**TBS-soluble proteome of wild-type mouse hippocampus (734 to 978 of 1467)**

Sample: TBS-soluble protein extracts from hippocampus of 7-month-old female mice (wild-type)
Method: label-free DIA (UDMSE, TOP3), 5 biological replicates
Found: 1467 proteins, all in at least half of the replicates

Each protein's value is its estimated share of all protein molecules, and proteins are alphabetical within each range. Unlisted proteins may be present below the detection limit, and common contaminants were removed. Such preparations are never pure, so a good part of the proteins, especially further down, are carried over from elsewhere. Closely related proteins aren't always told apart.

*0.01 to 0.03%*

| Gene name | Name | Known location |
| --- | --- | --- |
| Abi2 | Abl interactor 2 | cell projection and lamellipodium |
| Abr | Active breakpoint cluster region-related protein | cell projection and dendritic spine |
| Aco1 | Cytoplasmic aconitate hydratase | cytoplasm and cytosol |
| Acot1 | Acyl-coenzyme A thioesterase 1 | cytoplasm and cytosol |
| Agap3 | Arf-GAP with GTPase, ANK repeat and PH domain-containing protein 3 | cytoplasm |
| Ahsg | Alpha-2-HS-glycoprotein | secreted |
| Aimp1 | Aminoacyl tRNA synthase complex-interacting multifunctional protein 1 | nucleus and cytoplasm |
| Ak3 | GTP:AMP phosphotransferase AK3, mitochondrial | mitochondrion |
| Ak4 | Adenylate kinase 4, mitochondrial | mitochondrion |
| Akr7a2 | Aflatoxin B1 aldehyde reductase member 2 | mitochondrion and Golgi |
| Aldh1a1 | Aldehyde dehydrogenase 1A1 | cytoplasm and cytosol |
| Ap1b1 | AP-1 complex subunit beta-1 | cytoplasmic vesicle and clathrin-coated vesicle membrane |
| Ap1m1 | AP-1 complex subunit mu-1 | Golgi and cytoplasmic vesicle |
| Appl1 | DCC-interacting protein 13-alpha | early endosome membrane and nucleus |
| Arf4 | ADP-ribosylation factor 4 | Golgi and membrane |
| Arhgef2 | Rho guanine nucleotide exchange factor 2 | cytoplasm and cytoskeleton |
| Atic | Bifunctional purine biosynthesis protein ATIC | cytoplasm and cytosol |
| Atp1a3 | Sodium/potassium-transporting ATPase subunit alpha-3 | cell membrane |
| Atp1b1 | Sodium/potassium-transporting ATPase subunit beta-1 | cell membrane and apical cell membrane |
| Atp2a2 | Sarcoplasmic/endoplasmic reticulum calcium ATPase 2 | endoplasmic reticulum and sarcoplasmic reticulum membrane |
| Atp5f1a | ATP synthase F(1) complex subunit alpha, mitochondrial | mitochondrion and cell membrane |
| Atxn10 | Ataxin-10 | cytoplasm and perinuclear region |
| Bcat1 | Branched-chain-amino-acid aminotransferase, cytosolic | cytoplasm |
| Blmh | Bleomycin hydrolase | cytoplasm and cytoplasmic granule |
| Blvra | Biliverdin reductase A | cytoplasm and cytosol |
| Bphl | Serine hydrolase BPHL | mitochondrion |
| Braf | Serine/threonine-protein kinase B-raf | nucleus and cytoplasm |
| C1qb | Complement C1q subcomponent subunit B | secreted and cell surface |
| C1qc | Complement C1q subcomponent subunit C | secreted and cell surface |
| Canx | Calnexin | endoplasmic reticulum and mitochondrion |
| Caprin1 | Caprin-1 | cytoplasm and cytoplasmic ribonucleoprotein granule |
| Carhsp1 | Calcium-regulated heat stable protein 1 | cytoplasm and p-body |
| Cbr3 | Carbonyl reductase [NADPH] 3 | cytoplasm |
| Cbx3 | Chromobox protein homolog 3 | nucleus |
| Ccdc183 | Coiled-coil domain-containing protein 183 |  |
| Cdc42 | Cell division control protein 42 homolog | cell membrane and midbody |
| Cep85l | Centrosomal protein of 85 kDa-like | cytoplasm and cytoskeleton |
| Chmp4b | Charged multivesicular body protein 4b | cytoplasm and cytosol |
| Clu | Clusterin | secreted and nucleus |
| Cmas | N-acylneuraminate cytidylyltransferase | nucleus |
| Coro2b | Coronin-2B | cytoplasm and cytoskeleton |
| Cpe | Carboxypeptidase E | cytoplasmic vesicle and secretory vesicle |
| Crkl | Crk-like protein |  |
| Cryz | Quinone oxidoreductase | cytoplasm |
| Csnk2b | Casein kinase II subunit beta | nucleus |
| Ctsb | Cathepsin B | lysosome and melanosome |
| Cul3 | Cullin-3 | nucleus and Golgi |
| Dctn3 | Dynactin subunit 3 | cytoplasm and cytoskeleton |
| Ddb1 | DNA damage-binding protein 1 | cytoplasm and nucleus |
| Ddx17 | Probable ATP-dependent RNA helicase DDX17 | nucleus and nucleolus |
| Dgkg | Diacylglycerol kinase gamma | membrane and cytoplasm |
| Dlg2 | Disks large homolog 2 | cell membrane and postsynaptic density |
| Dnah17 | Dynein axonemal heavy chain 17 | cytoplasm and cytoskeleton |
| Dnaja1 | DnaJ homolog subfamily A member 1 | membrane and cytoplasm |
| Dnaja2 | DnaJ homolog subfamily A member 2 | membrane |
| Dnajb6 | DnaJ homolog subfamily B member 6 | cytoplasm and perinuclear region |
| Dnajc5 | DnaJ homolog subfamily C member 5 | cytoplasm and cytosol |
| Dnajc6 | Auxilin | cytoplasmic vesicle and clathrin-coated vesicle |
| Dnm3 | Dynamin-3 | cytoplasm and cytoskeleton |
| Dync1i1 | Cytoplasmic dynein 1 intermediate chain 1 | cytoplasm and chromosome |
| Dync1li2 | Cytoplasmic dynein 1 light intermediate chain 2 | cytoplasm and cytoskeleton |
| Echdc1 | Ethylmalonyl-CoA decarboxylase | cytoplasm and cytosol |
| Ehd1 | EH domain-containing protein 1 | recycling endosome membrane and early endosome membrane |
| Eif1 | Eukaryotic translation initiation factor 1 | cytoplasm |
| Eif1ax | Eukaryotic translation initiation factor 1A, X-chromosomal | cytoplasm |
| Eif2s1 | Eukaryotic translation initiation factor 2 subunit 1 | cytoplasm and stress granule |
| Eif2s2 | Eukaryotic translation initiation factor 2 subunit 2 | cytoplasm and cytosol |
| Eif3a | Eukaryotic translation initiation factor 3 subunit A | cytoplasm and cytoskeleton |
| Eif3f | Eukaryotic translation initiation factor 3 subunit F | cytoplasm |
| Eif4b | Eukaryotic translation initiation factor 4B |  |
| Eif4e | Eukaryotic translation initiation factor 4E | cytoplasm and p-body |
| Eif5 | Eukaryotic translation initiation factor 5 | cytoplasm |
| Epdr1 | Mammalian ependymin-related protein 1 | lysosome and secreted |
| Eprs1 | Bifunctional glutamate/proline--tRNA ligase | cytoplasm and cytosol |
| Ewsr1 | RNA-binding protein EWS | nucleus and cytoplasm |
| Fam98b | Protein FAM98B | nucleus and cytoplasm |
| Farsb | Phenylalanine--tRNA ligase beta subunit | cytoplasm |
| Fbxo2 | F-box only protein 2 | cytoplasm and microsome membrane |
| Fgfr4 | Fibroblast growth factor receptor 4 | cell membrane and endosome |
| Fhl1 | Four and a half LIM domains protein 1 | cytoplasm and nucleus |
| Fsd1 | Fibronectin type III and SPRY domain-containing protein 1 | cytoplasm and cytoskeleton |
| Gad1 | Glutamate decarboxylase 1 |  |
| Gad2 | Glutamate decarboxylase 2 | cytoplasm and cytosol |
| Gap43 | Neuromodulin | cell membrane and cell projection |
| Gart | Trifunctional purine biosynthetic protein adenosine-3 |  |
| Get3 | ATPase GET3 | cytoplasm and endoplasmic reticulum |
| Ggct | Gamma-glutamylcyclotransferase |  |
| Glrx | Glutaredoxin-1 | cytoplasm |
| Gltp | Glycolipid transfer protein | cytoplasm |
| Gmds | GDP-mannose 4,6 dehydratase |  |
| Gnb1 | Guanine nucleotide-binding protein G(I)/G(S)/G(T) subunit beta-1 |  |
| Gnb2 | Guanine nucleotide-binding protein G(I)/G(S)/G(T) subunit beta-2 | cytoplasm and perinuclear region |
| Grhpr | Glyoxylate reductase/hydroxypyruvate reductase |  |
| Grk2 | Beta-adrenergic receptor kinase 1 | cytoplasm and cell membrane |
| Gsn | Gelsolin | cytoplasm and cytoskeleton |
| Gsr | Glutathione reductase, mitochondrial | mitochondrion and cytoplasm |
| Gsto1 | Glutathione S-transferase omega-1 | cytoplasm and cytosol |
| H1-0 | Histone H1.0 | nucleus and chromosome |
| H2ac12 | Histone H2A type 1-H | nucleus and chromosome |
| Hadh | Hydroxyacyl-coenzyme A dehydrogenase, mitochondrial | mitochondrion and nucleus |
| Hars1 | Histidine--tRNA ligase, cytoplasmic | cytoplasm |
| Hdgfl3 | Hepatoma-derived growth factor-related protein 3 | nucleus |
| Herc2 | E3 ubiquitin-protein ligase HERC2 | cytoplasm and cytoskeleton |
| Hgs | Hepatocyte growth factor-regulated tyrosine kinase substrate | cytoplasm and early endosome membrane |
| Hk1 | Hexokinase-1 | mitochondrion and cytoplasm |
| Hmgb2 | High mobility group protein B2 | nucleus and chromosome |
| Hnrnpf | Heterogeneous nuclear ribonucleoprotein F | nucleus and nucleoplasm |
| Hnrnpll | Heterogeneous nuclear ribonucleoprotein L-like |  |
| Hnrnpm | Heterogeneous nuclear ribonucleoprotein M | nucleus |
| Hpcal1 | Hippocalcin-like protein 1 | membrane |
| Hspa1a | Heat shock 70 kDa protein 1A | cytoplasm and nucleus |
| Hspa1l | Heat shock 70 kDa protein 1-like |  |
| Ighg2b | Immunoglobulin heavy constant gamma 2B | cell membrane and secreted |
| Impact | Protein IMPACT | cytoplasm |
| Ipo5 | Importin-5 | cytoplasm and nucleus |
| Ivd | Isovaleryl-CoA dehydrogenase, mitochondrial | mitochondrion |
| Kars1 | Lysine--tRNA ligase | cytoplasm and cytosol |
| Khdrbs1 | KH domain-containing, RNA-binding, signal transduction-associated protein 1 | nucleus and cytoplasm |
| Kif2a | Kinesin-like protein KIF2A | cytoplasm and cytoskeleton |
| Kif5c | Kinesin heavy chain isoform 5C | cytoplasm and cytoskeleton |
| Klc1 | Kinesin light chain 1 | cell projection and growth cone |
| Krt18 | Keratin, type I cytoskeletal 18 | nucleus and cytoplasm |
| Lancl2 | LanC-like protein 2 | nucleus and cytoplasm |
| Lgals1 | Galectin-1 | secreted and extracellular space |
| Lrrc47 | Leucine-rich repeat-containing protein 47 |  |
| Mapre1 | Microtubule-associated protein RP/EB family member 1 | cytoplasm and cytoskeleton |
| Marcks | Myristoylated alanine-rich C-kinase substrate | cell membrane and cytoplasm |
| Mat2b | Methionine adenosyltransferase 2 subunit beta |  |
| Mlf2 | Myeloid leukemia factor 2 | cytoplasm and nucleus |
| Mpi | Mannose-6-phosphate isomerase | cytoplasm |
| Mthfd1 | C-1-tetrahydrofolate synthase, cytoplasmic | cytoplasm |
| Myef2 | Myelin expression factor 2 | nucleus |
| Nae1 | NEDD8-activating enzyme E1 regulatory subunit | cell membrane |
| Nap1l4 | Nucleosome assembly protein 1-like 4 | nucleus and cytoplasm |
| Napa | Alpha-soluble NSF attachment protein | cell membrane |
| Ndrg1 | Protein NDRG1 | cytoplasm and cytosol |
| Nefh | Neurofilament heavy polypeptide | cytoplasm and cytoskeleton |
| Nfasc | Neurofascin | cell membrane |
| Nherf1 | Na(+)/H(+) exchange regulatory cofactor NHE-RF1 | cytoplasm and apical cell membrane |
| Nol3 | Nucleolar protein 3 | cytoplasm and mitochondrion |
| Oat | Ornithine aminotransferase, mitochondrial | mitochondrion |
| Ogt | UDP-N-acetylglucosamine--peptide N-acetylglucosaminyltransferase 110 kDa subunit | cytoplasm and nucleus |
| P4hb | Protein disulfide-isomerase | endoplasmic reticulum and melanosome |
| Paics | Bifunctional phosphoribosylaminoimidazole carboxylase/phosphoribosylaminoimidazole succinocarboxamide synthetase |  |
| Pcsk1n | ProSAAS | secreted and Golgi |
| Pdap1 | 28 kDa heat- and acid-stable phosphoprotein |  |
| Pdcd5 | Programmed cell death protein 5 |  |
| Pdcd6 | Programmed cell death protein 6 | endoplasmic reticulum and cytoplasmic vesicle |
| Pdcd6ip | Programmed cell death 6-interacting protein | cytoplasm and cytosol |
| Pdhx | Pyruvate dehydrogenase protein X component, mitochondrial | mitochondrion |
| Pfdn5 | Prefoldin subunit 5 | nucleus |
| Pgrmc1 | Membrane-associated progesterone receptor component 1 | microsome membrane and endoplasmic reticulum |
| Phpt1 | 14 kDa phosphohistidine phosphatase | cytoplasm |
| Pip4k2a | Phosphatidylinositol 5-phosphate 4-kinase type-2 alpha | cell membrane and nucleus |
| Pip4k2c | Phosphatidylinositol 5-phosphate 4-kinase type-2 gamma | endoplasmic reticulum and cytoplasm |
| Pld3 | 5'-3' exonuclease PLD3 | endoplasmic reticulum and lysosome |
| Plpbp | Pyridoxal phosphate homeostasis protein |  |
| Pmm1 | Phosphomannomutase 1 | cytoplasm |
| Pnp | Purine nucleoside phosphorylase | cytoplasm |
| Pnpo | Pyridoxine-5'-phosphate oxidase |  |
| Ppa2 | Inorganic pyrophosphatase 2, mitochondrial | mitochondrion |
| Ppfia3 | Liprin-alpha-3 | cytoplasm and cytoplasmic vesicle |
| Ppp1ca | Serine/threonine-protein phosphatase PP1-alpha catalytic subunit | cytoplasm and nucleus |
| Ppp1r1a | Protein phosphatase 1 regulatory subunit 1A |  |
| Ppp2cb | Serine/threonine-protein phosphatase 2A catalytic subunit beta isoform | cytoplasm and nucleus |
| Prepl | Prolyl endopeptidase-like | cytoplasm and cytosol |
| Prkacb | cAMP-dependent protein kinase catalytic subunit beta | cytoplasm and cell membrane |
| Prkar2a | cAMP-dependent protein kinase type II-alpha regulatory subunit | cytoplasm and cell membrane |
| Prkca | Protein kinase C alpha type | cytoplasm and cell membrane |
| Prmt1 | Protein arginine N-methyltransferase 1 | nucleus and nucleoplasm |
| Prpf19 | Pre-mRNA-processing factor 19 | nucleus and nucleoplasm |
| Psmc1 | 26S proteasome regulatory subunit 4 | cytoplasm and nucleus |
| Psmc4 | 26S proteasome regulatory subunit 6B | cytoplasm and nucleus |
| Psmd1 | 26S proteasome non-ATPase regulatory subunit 1 |  |
| Psmd13 | 26S proteasome non-ATPase regulatory subunit 13 |  |
| Psmd2 | 26S proteasome non-ATPase regulatory subunit 2 |  |
| Psmd5 | 26S proteasome non-ATPase regulatory subunit 5 |  |
| Psmd6 | 26S proteasome non-ATPase regulatory subunit 6 |  |
| Psmd9 | 26S proteasome non-ATPase regulatory subunit 9 |  |
| Ptgds | Prostaglandin-H2 D-isomerase | rough endoplasmic reticulum and nucleus |
| Ptpn11 | Tyrosine-protein phosphatase non-receptor type 11 | cytoplasm |
| Pzp | Pregnancy zone protein | secreted |
| Rab11b | Ras-related protein Rab-11B | recycling endosome membrane and cytoplasmic vesicle |
| Rab1b | Ras-related protein Rab-1B | cytoplasm and membrane |
| Rab3c | Ras-related protein Rab-3C | cell membrane |
| Rab7a | Ras-related protein Rab-7a | cytoplasmic vesicle and phagosome membrane |
| Rabggta | Geranylgeranyl transferase type-2 subunit alpha |  |
| Rasal1 | RasGAP-activating-like protein 1 |  |
| Rbp1 | Retinol-binding protein 1 | cytoplasm and lipid droplet |
| Rdx | Radixin | cell membrane and cytoplasm |
| Reep5 | Receptor expression-enhancing protein 5 | endoplasmic reticulum and sarcoplasmic reticulum membrane |
| Rnpep | Aminopeptidase B | secreted |
| Rogdi | Protein rogdi homolog | nucleus and presynapse |
| Rpl28 | Large ribosomal subunit protein eL28 | cytoplasm |
| Rpl29 | Large ribosomal subunit protein eL29 | cytoplasm |
| Rpl37a | Large ribosomal subunit protein eL43 | cytoplasm |
| Rps15 | Small ribosomal subunit protein uS19 | cytoplasm |
| Rps15a | Small ribosomal subunit protein uS8 | cytoplasm and nucleus |
| Rps23 | Small ribosomal subunit protein uS12 | cytoplasm and cytosol |
| Rps29 | Small ribosomal subunit protein uS14 | cytoplasm and cytosol |
| RTRAF | RNA transcription, translation and transport factor protein | nucleus and cytoplasm |
| Ruvbl2 | RuvB-like 2 | nucleus and nucleoplasm |
| Sae1 | SUMO-activating enzyme subunit 1 | nucleus |
| Scrn3 | Secernin-3 |  |
| Sec13 | Protein SEC13 homolog | cytoplasmic vesicle and copii-coated vesicle membrane |
| Sec14l2 | SEC14-like protein 2 | cytoplasm and nucleus |
| Sec23a | Protein transport protein Sec23A | cytoplasmic vesicle and copii-coated vesicle membrane |
| Septin2 | Septin-2 | cytoplasm and cytoskeleton |
| Septin9 | Septin-9 | cytoplasm and cytoskeleton |
| Serpina3k | Serine protease inhibitor A3K | secreted |
| Serpinb1a | Leukocyte elastase inhibitor A | secreted and cytoplasm |
| Sgip1 | SH3-containing GRB2-like protein 3-interacting protein 1 | membrane and clathrin-coated pit |
| Sgtb | Small glutamine-rich tetratricopeptide repeat-containing protein beta |  |
| Sirt2 | NAD-dependent protein deacetylase sirtuin-2 | nucleus and cytoplasm |
| Sms | Spermine synthase |  |
| Snap25 | Synaptosomal-associated protein 25 | cytoplasm and perinuclear region |
| Snrpb | Small nuclear ribonucleoprotein-associated protein B | cytoplasm and cytosol |
| Snrpd2 | Small nuclear ribonucleoprotein Sm D2 | cytoplasm and cytosol |
| Snrpe | Small nuclear ribonucleoprotein E | cytoplasm and cytosol |
| Snx1 | Sorting nexin-1 | endosome membrane and Golgi |
| Sult4a1 | Sulfotransferase 4A1 | cytoplasm |
| Tbca | Tubulin-specific chaperone A | cytoplasm and cytoskeleton |
| Tbcb | Tubulin-folding cofactor B | cytoplasm and cytoskeleton |
| Tceal5 | Transcription elongation factor A protein-like 5 | nucleus |
| Thy1 | Thy-1 membrane glycoprotein | cell membrane |
| Tmod2 | Tropomodulin-2 | cytoplasm and cytoskeleton |
| Tomm34 | Mitochondrial import receptor subunit TOM34 | cytoplasm and mitochondrion |
| Tpd52l2 | Tumor protein D54 |  |
| Tpp2 | Tripeptidyl-peptidase 2 | cytoplasm and nucleus |
| Tprg1l | Tumor protein p63-regulated gene 1-like protein | cytoplasmic vesicle and secretory vesicle |
| Trim28 | Transcription intermediary factor 1-beta | nucleus |
| Txndc17 | Thioredoxin domain-containing protein 17 | cytoplasm |
| Txnrd1 | Thioredoxin reductase 1, cytoplasmic | cytoplasm |
| Uba2 | SUMO-activating enzyme subunit 2 | cytoplasm and nucleus |
| Uba3 | NEDD8-activating enzyme E1 catalytic subunit |  |
| Ube2i | SUMO-conjugating enzyme UBC9 | nucleus and cytoplasm |
| Ube2k | Ubiquitin-conjugating enzyme E2 K | cytoplasm |
| Ube2o | (E3-independent) E2 ubiquitin-conjugating enzyme UBE2O | cytoplasm and nucleus |
| Ufc1 | Ubiquitin-fold modifier-conjugating enzyme 1 |  |
| Usp14 | Ubiquitin carboxyl-terminal hydrolase 14 | cytoplasm and cell membrane |
| Vat1l | Synaptic vesicle membrane protein VAT-1 homolog-like |  |
| Vbp1 | Prefoldin subunit 3 | cytoplasm and nucleus |
| Vcl | Vinculin | cell membrane and cell junction |
| Wdr37 | WD repeat-containing protein 37 | cytoplasm and nucleus |
| Xpnpep1 | Xaa-Pro aminopeptidase 1 | cytoplasm and cytosol |